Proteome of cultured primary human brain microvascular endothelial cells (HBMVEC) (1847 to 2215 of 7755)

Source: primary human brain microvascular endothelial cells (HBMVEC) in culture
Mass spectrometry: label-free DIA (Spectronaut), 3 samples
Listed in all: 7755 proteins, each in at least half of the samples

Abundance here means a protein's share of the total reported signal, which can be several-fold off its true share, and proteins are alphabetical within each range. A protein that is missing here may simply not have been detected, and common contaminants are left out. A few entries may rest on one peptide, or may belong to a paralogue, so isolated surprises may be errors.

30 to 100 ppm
Palmitoyl-protein thioesterase ABHD10, mitochondrial (ABHD10)
BRISC complex subunit Abraxas 2 (ABRAXAS2)
Medium-chain specific acyl-CoA dehydrogenase, mitochondrial (ACADM)
Golgi resident protein GCP60 (ACBD3)
Actin-related protein 10 (ACTR10)
Mitochondrial inner membrane m-AAA protease component AFG3L2 (AFG3L2)
Type-1 angiotensin II receptor-associated protein (AGTRAP)
AH receptor-interacting protein (AIP)
Dolichyl-phosphate beta-glucosyltransferase (ALG5)
AP-1 complex subunit gamma-1 (AP1G1)
Apolipoprotein L2 (APOL2)
MICOS complex subunit MIC26 (APOO)
ADP-ribosylation factor 5 (ARF5)
ADP-ribosylation factor 6 (ARF6)
ADP-ribosylation factor GTPase-activating protein 2 (ARFGAP2)
Arginine and glutamate-rich protein 1 (ARGLU1)
Rho GTPase-activating protein 1 (ARHGAP1)
Rho GTPase-activating protein 29 (ARHGAP29)
ADP-ribosylation factor-like protein 8A (ARL8A)
Actin-related protein 2/3 complex subunit 1A (ARPC1A)
Cysteine protease ATG4B (ATG4B)
Phospholipid-transporting ATPase IG (ATP11C)
Tyrosine-protein kinase receptor UFO (AXL)
Branched-chain-amino-acid aminotransferase, mitochondrial (BCAT2)
Bcl-2-like protein 13 (BCL2L13)
UPF0696 protein C11orf68 (C11orf68)
Protein C10 (C12orf57)
Voltage-dependent calcium channel subunit alpha-2/delta-1 (CACNA2D1)
Calcium/calmodulin-dependent protein kinase type II subunit delta (CAMK2D)
Calcium-regulated heat-stable protein 1 (CARHSP1)
Caspase-3 (CASP3)
E3 ubiquitin-protein ligase CBL (CBL)
Chromobox protein homolog 5 (CBX5)
Cell division cycle and apoptosis regulator protein 1 (CCAR1)
Coiled-coil domain-containing protein 6 (CCDC6)
Cell cycle progression protein 1 (CCPG1)
CD109 antigen (CD109)
CD2-associated protein (CD2AP)
CD2 antigen cytoplasmic tail-binding protein 2 (CD2BP2)
Charged multivesicular body protein 2a (CHMP2A)
Cysteine and histidine-rich domain-containing protein 1 (CHORDC1)
Probable cytosolic iron-sulfur protein assembly protein CIAO1 (CIAO1)
Claudin-5 (CLDN5)
Methylosome subunit pICln (CLNS1A)
Mitochondrial disaggregase (CLPB)
Lipid scramblase CLPTM1L (CLPTM1L)
Clustered mitochondria protein homolog (CLUH)
CCR4-NOT transcription complex subunit 1 (CNOT1)
CCR4-NOT transcription complex subunit 3 (CNOT3)
Protein canopy homolog 4 (CNPY4)
Bifunctional coenzyme A synthase (COASY)
Conserved oligomeric Golgi complex subunit 7 (COG7)
COMM domain-containing protein 7 (COMMD7)
COP9 signalosome complex subunit 2 (COPS2)
Cytochrome c oxidase assembly protein COX20, mitochondrial (COX20)
Copine-3 (CPNE3)
Oxygen-dependent coproporphyrinogen-III oxidase, mitochondrial (CPOX)
Cleavage and polyadenylation specificity factor subunit 1 (CPSF1)
Cleavage and polyadenylation specificity factor subunit 2 (CPSF2)
Quinone oxidoreductase (CRYZ)
Casein kinase I isoform delta (CSNK1D)
Cleavage stimulation factor subunit 3 (CSTF3)
Cullin-1 (CUL1)
NADH-cytochrome b5 reductase 1 (CYB5R1)
Cytochrome c1, heme protein, mitochondrial (CYC1)
Aspartate--tRNA ligase, mitochondrial (DARS2)
DCN1-like protein 5 (DCUN1D5)
DNA damage-binding protein 2 (DDB2)
Probable ATP-dependent RNA helicase DDX27 (DDX27)
Probable ATP-dependent RNA helicase DDX47 (DDX47)
Probable ATP-dependent RNA helicase DDX56 (DDX56)
DNA fragmentation factor subunit alpha (DFFA)
Pre-mRNA-splicing factor ATP-dependent RNA helicase DHX16 (DHX16)
ATP-dependent DNA/RNA helicase DHX36 (DHX36)
Putative ATP-dependent RNA helicase DHX57 (DHX57)
Protein diaphanous homolog 1 (DIAPH1)
Exosome complex exonuclease RRP44 (DIS3)
Dynein axonemal heavy chain 5 (DNAH5)
DnaJ homolog subfamily C member 10 (DNAJC10)
DnaJ homolog subfamily C member 7 (DNAJC7)
Protein Dr1 (DR1)
D-aminoacyl-tRNA deacylase 1 (DTD1)
Probable rRNA-processing protein EBP2 (EBNA1BP2)
Delta(3,5)-Delta(2,4)-dienoyl-CoA isomerase, mitochondrial (ECH1)
EGF-like repeat and discoidin I-like domain-containing protein 3 (EDIL3)
Elongation factor 1-alpha 2 (EEF1A2)
Translation initiation factor eIF2B subunit gamma (EIF2B3)
Translation initiation factor eIF2B subunit delta (EIF2B4)
ER membrane protein complex subunit 4 (EMC4)
Band 4.1-like protein 2 (EPB41L2)
Band 4.1-like protein 3 (EPB41L3)
Endoplasmic reticulum aminopeptidase 1 (ERAP1)
Endoplasmic reticulum aminopeptidase 2 (ERAP2)
Transcriptional regulator ERG (ERG)
Endoplasmic reticulum metallopeptidase 1 (ERMP1)
Extended synaptotagmin-2 (ESYT2)
Exocyst complex component 2 (EXOC2)
Exocyst complex component 4 (EXOC4)
Exosome complex component RRP42 (EXOSC7)
Exosome complex component RRP43 (EXOSC8)
Protein FAM50A (FAM50A)
Protein FAM98A (FAM98A)
Four and a half LIM domains protein 1 (FHL1)
Gamma-aminobutyric acid receptor-associated protein-like 2 (GABARAPL2)
Large ribosomal subunit protein mL64 (GADD45GIP1)
Gem-associated protein 4 (GEMIN4)
Gem-associated protein 8 (GEMIN8)
Gamma-glutamylcyclotransferase (GGCT)
GRB10-interacting GYF protein 2 (GIGYF2)
GTPase IMAP family member 1 (GIMAP1)
PDZ domain-containing protein GIPC1 (GIPC1)
Guanine nucleotide-binding protein subunit beta-4 (GNB4)
Aspartate aminotransferase, cytoplasmic (GOT1)
Glycerol-3-phosphate acyltransferase 3 (GPAT3)
Glycerol-3-phosphate dehydrogenase, mitochondrial (GPD2)
Glutathione reductase, mitochondrial (GSR)
Transcription initiation factor IIA subunit 1 (GTF2A1)
General transcription factor II-I (GTF2I)
GTP-binding protein 1 (GTPBP1)
Glycogenin-1 (GYG1)
Histone H1.2 (H1-2)
Very-long-chain (3R)-3-hydroxyacyl-CoA dehydratase 3 (HACD3)
HEAT repeat-containing protein 1 (HEATR1)
Protein HGH1 homolog (HGH1)
Huntingtin-interacting protein 1-related protein (HIP1R)
Heterogeneous nuclear ribonucleoprotein L-like (HNRNPLL)
Heat shock protein beta-8 (HSPB8)
Putative hydroxypyruvate isomerase (HYI)
Iron-sulfur cluster assembly factor IBA57, mitochondrial (IBA57)
Insulin-degrading enzyme (IDE)
Immunoglobulin-binding protein 1 (IGBP1)
Insulin-like growth factor 2 mRNA-binding protein 1 (IGF2BP1)
Interleukin-6 receptor subunit beta (IL6ST)
Scaffold protein ILK (ILK)
Inverted formin-2 (INF2)
Interferon regulatory factor 2-binding protein 2 (IRF2BP2)
Ubiquitin-like protein ISG15 (ISG15)
IST1 homolog (IST1)
Protein IWS1 homolog (IWS1)
Bifunctional arginine demethylase and lysyl-hydroxylase JMJD6 (JMJD6)
Alpha-ketoglutarate dehydrogenase component 4 (KGD4)
Kinesin-like protein KIF1C (KIF1C)
Histone-lysine N-methyltransferase 2C (KMT2C)
Importin subunit alpha-3 (KPNA4)
Importin subunit alpha-8 (KPNA7)
Serine beta-lactamase-like protein LACTB, mitochondrial (LACTB)
La-related protein 7 (LARP7)
LEM domain-containing protein 2 (LEMD2)
LIM domain-containing protein 1 (LIMD1)
Leucyl-cystinyl aminopeptidase (LNPEP)
Alpha-2-macroglobulin receptor-associated protein (LRPAP1)
Volume-regulated anion channel subunit LRRC8A (LRRC8A)
Volume-regulated anion channel subunit LRRC8C (LRRC8C)
U6 snRNA-associated Sm-like protein LSm7 (LSM7)
Cell growth-regulating nucleolar protein (LYAR)
Acyl-protein thioesterase 2 (LYPLA2)
Protein LZIC (LZIC)
Cation-dependent mannose-6-phosphate receptor (M6PR)
Dual specificity mitogen-activated protein kinase kinase 2 (MAP2K2)
Mitogen-activated protein kinase kinase kinase kinase 4 (MAP4K4)
Mini-chromosome maintenance complex-binding protein (MCMBP)
Calcium uniporter protein, mitochondrial (MCU)
Methionine aminopeptidase 1 (METAP1)
Mitochondrial fission factor (MFF)
Large ribosomal subunit protein uL1m (MRPL1)
Large ribosomal subunit protein uL15m (MRPL15)
Large ribosomal subunit protein bL19m (MRPL19)
Large ribosomal subunit protein uL24m (MRPL24)
Large ribosomal subunit protein mL43 (MRPL43)
Large ribosomal subunit protein mL50 (MRPL50)
Small ribosomal subunit protein mS27 (MRPS27)
DNA mismatch repair protein Msh2 (MSH2)
Cytochrome c oxidase subunit 1 (MT-CO1)
Metastasis-associated protein MTA3 (MTA3)
S-methyl-5'-thioadenosine phosphorylase (MTAP)
Metaxin-2 (MTX2)
Diphosphomevalonate decarboxylase (MVD)
c-Myc-binding protein (MYCBP)
Unconventional myosin-Ie (MYO1E)
Unconventional myosin-VI (MYO6)
Protein NDRG1 (NDRG1)
NADH dehydrogenase [ubiquinone] 1 subunit C2 (NDUFC2)
NADH dehydrogenase [ubiquinone] iron-sulfur protein 7, mitochondrial (NDUFS7)
NADH dehydrogenase [ubiquinone] iron-sulfur protein 8, mitochondrial (NDUFS8)
Negative elongation factor A (NELFA)
Neudesin (NENF)
Glycylpeptide N-tetradecanoyltransferase 2 (NMT2)
Nucleolar and coiled-body phosphoprotein 1 (NOLC1)
RNA-binding protein Nova-2 (NOVA2)
NPC intracellular cholesterol transporter 1 (NPC1)
Ribosyldihydronicotinamide dehydrogenase [quinone] (NQO2)
Nardilysin (NRDC)
Nuclear ubiquitous casein and cyclin-dependent kinase substrate 1 (NUCKS1)
Nucleoporin NUP35 (NUP35)
Nucleoporin Nup37 (NUP37)
Nuclear pore complex protein Nup50 (NUP50)
Nucleoporin p54 (NUP54)
Inositol polyphosphate 5-phosphatase OCRL (OCRL)
Mitochondrial inner membrane protein OXA1L (OXA1L)
Serine/threonine-protein kinase OSR1 (OXSR1)
Prolyl 3-hydroxylase 2 (P3H2)
Prolyl 3-hydroxylase 3 (P3H3)
RNA polymerase II-associated factor 1 homolog (PAF1)
Platelet-activating factor acetylhydrolase IB subunit alpha1 (PAFAH1B3)
Palladin (PALLD)
Bifunctional 3'-phosphoadenosine 5'-phosphosulfate synthase 1 (PAPSS1)
Protein PBDC1 (PBDC1)
Pterin-4-alpha-carbinolamine dehydratase (PCBD1)
Programmed cell death protein 4 (PDCD4)
2',5'-phosphodiesterase 12 (PDE12)
14 kDa phosphohistidine phosphatase (PHPT1)
Cytosolic phospholipase A2 (PLA2G4A)
Tissue-type plasminogen activator (PLAT)
Putative phospholipase B-like 2 (PLBD2)
Plastin-1 (PLS1)
Plexin-A2 (PLXNA2)
Plexin-B2 (PLXNB2)
Plexin-D1 (PLXND1)
Phosphomannomutase 2 (PMM2)
Pinin (PNN)
Polyribonucleotide nucleotidyltransferase 1, mitochondrial (PNPT1)
Protein O-glucosyltransferase 3 (POGLUT3)
Polymerase delta-interacting protein 3 (POLDIP3)
DNA-directed RNA polymerase II subunit RPB3 (POLR2C)
NADPH--cytochrome P450 reductase (POR)
Peptidyl-prolyl cis-trans isomerase-like 1 (PPIL1)
Protein phosphatase methylesterase 1 (PPME1)
Serine/threonine-protein phosphatase PP1-beta catalytic subunit (PPP1CB)
Nuclear inhibitor of protein phosphatase 1 (PPP1R8)
Serine/threonine-protein phosphatase 2A catalytic subunit beta isoform (PPP2CB)
Serine/threonine-protein phosphatase 2A 56 kDa regulatory subunit alpha isoform (PPP2R5A)
Serine/threonine-protein phosphatase 6 regulatory subunit 3 (PPP6R3)
Guanine nucleotide-exchange factor SEC12 (PREB)
cAMP-dependent protein kinase catalytic subunit beta (PRKACB)
Protein arginine N-methyltransferase 5 (PRMT5)
Ribose-phosphate pyrophosphokinase 2 (PRPS2)
Protein PRRC2A (PRRC2A)
Prosaposin (PSAP)
Phosphoserine aminotransferase (PSAT1)
Pentraxin-related protein PTX3 (PTX3)
Apoptosis-associated speck-like protein containing a CARD (PYCARD)
Pyrroline-5-carboxylate reductase 2 (PYCR2)
Rab11 family-interacting protein 5 (RAB11FIP5)
Ras-related protein Rab-21 (RAB21)
Rab3 GTPase-activating protein catalytic subunit (RAB3GAP1)
Ras-related protein Rab-8A (RAB8A)
DNA repair protein RAD50 (RAD50)
mRNA export factor RAE1 (RAE1)
Ankycorbin (RAI14)
Rap guanine nucleotide exchange factor 2 (RAPGEF2)
Ras association domain-containing protein 2 (RASSF2)
RNA-binding protein 10 (RBM10)
RNA-binding protein 28 (RBM28)
RNA-binding protein 33 (RBM33)
E3 ubiquitin-protein ligase RNF213 (RNF213)
RNA-binding protein RO60 (RO60)
Rho-associated protein kinase 2 (ROCK2)
Protein rogdi homolog (ROGDI)
Replication protein A 70 kDa DNA-binding subunit (RPA1)
Ribulose-phosphate 3-epimerase (RPE)
Ribonucleoside-diphosphate reductase subunit M2 B (RRM2B)
Ribosomal RNA processing protein 1 homolog A (RRP1)
U3 small nucleolar RNA-interacting protein 2 (RRP9)
Deoxynucleoside triphosphate triphosphohydrolase SAMHD1 (SAMHD1)
Sorting and assembly machinery component 50 homolog (SAMM50)
Small COPII coat GTPase SAR1B (SAR1B)
Spliceosome associated factor 3, U4/U6 recycling protein (SART3)
Ribosome maturation protein SBDS (SBDS)
SR-related and CTD-associated factor 4 (SCAF4)
Secretory carrier-associated membrane protein 1 (SCAMP1)
Scavenger receptor class B member 1 (SCARB1)
N-terminal kinase-like protein (SCYL1)
Succinate dehydrogenase [ubiquinone] iron-sulfur subunit, mitochondrial (SDHB)
Protein transport protein Sec23B (SEC23B)
Protein transport protein Sec24A (SEC24A)
Selenide, water dikinase 1 (SEPHS1)
Splicing factor 3A subunit 2 (SF3A2)
Splicing factor 3B subunit 5 (SF3B5)
Small glutamine-rich tetratricopeptide repeat-containing protein beta (SGTB)
SH3 domain-binding protein 4 (SH3BP4)
SH3 and PX domain-containing protein 2B (SH3PXD2B)
Paired amphipathic helix protein Sin3a (SIN3A)
SLAIN motif-containing protein 2 (SLAIN2)
Electrogenic aspartate/glutamate antiporter SLC25A13, mitochondrial (SLC25A13)
Mitochondrial carnitine/acylcarnitine carrier protein (SLC25A20)
Adenosine 3'-phospho 5'-phosphosulfate transporter 1 (SLC35B2)
Small acidic protein (SMAP)
SWI/SNF complex subunit SMARCC1 (SMARCC1)
SWI/SNF complex subunit SMARCC2 (SMARCC2)
Survival of motor neuron-related-splicing factor 30 (SMNDC1)
Smoothelin (SMTN)
SNW domain-containing protein 1 (SNW1)
Sorting nexin-5 (SNX5)
Sorting nexin-9 (SNX9)
Nuclear autoantigen Sp-100 (SP100)
Nuclear body protein SP140-like protein (SP140L)
Sperm-associated antigen 7 (SPAG7)
C-Jun-amino-terminal kinase-interacting protein 4 (SPAG9)
Spartin (SPART)
Sepiapterin reductase (SPR)
Signal transducing adapter molecule 1 (STAM)
Stimulator of interferon genes protein (STING1)
Succinate--CoA ligase [ADP-forming] subunit beta, mitochondrial (SUCLA2)
Small ubiquitin-related modifier 1 (SUMO1)
SUN domain-containing protein 2 (SUN2)
Surfeit locus protein 4 (SURF4)
Synaptogyrin-2 (SYNGR2)
Transforming acidic coiled-coil-containing protein 1 (TACC1)
Antigen peptide transporter 1 (TAP1)
Tapasin (TAPBP)
TAR DNA-binding protein 43 (TARDBP)
TBC1 domain family member 10B (TBC1D10B)
TBC1 domain family member 13 (TBC1D13)
Tubulin-specific chaperone E (TBCE)
F-box-like/WD repeat-containing protein TBL1XR1 (TBL1XR1)
TGF-beta receptor type-2 (TGFBR2)
Nucleolysin TIAR (TIAL1)
Mitochondrial import inner membrane translocase subunit Tim8 B (TIMM8B)
Tight junction protein 1 (TJP1)
Transmembrane 9 superfamily member 4 (TM9SF4)
Calcium load-activated calcium channel (TMCO1)
Transmembrane emp24 domain-containing protein 2 (TMED2)
Transmembrane emp24 domain-containing protein 7 (TMED7)
Transmembrane protein 179B (TMEM179B)
Toll-interacting protein (TOLLIP)
Target of Myb1 membrane trafficking protein (TOM1)
TOM1-like protein 2 (TOM1L2)
Mitochondrial import receptor subunit TOM7 homolog (TOMM7)
DNA topoisomerase 2-alpha (TOP2A)
DNA topoisomerase 2-beta (TOP2B)
Thiopurine S-methyltransferase (TPMT)
Trafficking protein particle complex subunit 3 (TRAPPC3)
Trafficking protein particle complex subunit 4 (TRAPPC4)
Pachytene checkpoint protein 2 homolog (TRIP13)
Thyroid receptor-interacting protein 6 (TRIP6)
Telomerase RNA component interacting RNase (TRIR)
Elongation factor Ts, mitochondrial (TSFM)
Pre-rRNA-processing protein TSR1 homolog (TSR1)
Tetratricopeptide repeat protein 1 (TTC1)
Gamma-tubulin complex component 3 (TUBGCP3)
Alpha-taxilin (TXLNA)
UDP-N-acetylhexosamine pyrophosphorylase-like protein 1 (UAP1L1)
Ubiquitin-conjugating enzyme E2 D1 (UBE2D1)
Ubiquitin-conjugating enzyme E2 Z (UBE2Z)
Ubiquitin-protein ligase E3A (UBE3A)
Ubiquitin domain-containing protein UBFD1 (UBFD1)
Ubiquitin-like protein 5 (UBL5)
Nucleolar transcription factor 1 (UBTF)
UBX domain-containing protein 6 (UBXN6)
Uridine-cytidine kinase 2 (UCK2)
Ufm1-specific protease 2 (UFSP2)
Uridine 5'-monophosphate synthase (UMPS)
Something about silencing protein 10 (UTP3)
Vesicle-associated membrane protein 2 (VAMP2)
Vitamin K epoxide reductase complex subunit 1 (VKORC1)
Vacuole membrane protein 1 (VMP1)
Vacuolar protein sorting-associated protein 11 homolog (VPS11)
Vacuolar protein sorting-associated protein VTA1 homolog (VTA1)
Vesicle transport through interaction with t-SNAREs homolog 1B (VTI1B)
WW domain-binding protein 2 (WBP2)
tRNA (guanine-N(7)-)-methyltransferase non-catalytic subunit WDR4 (WDR4)
WD repeat-containing protein 82 (WDR82)
Exportin-5 (XPO5)
Synaptobrevin homolog YKT6 (YKT6)
YTH domain-containing family protein 2 (YTHDF2)
Zinc finger CCCH domain-containing protein 15 (ZC3H15)
Zinc finger CCCH domain-containing protein 18 (ZC3H18)
Zinc finger CCCH domain-containing protein 4 (ZC3H4)
Centromere/kinetochore protein zw10 homolog (ZW10)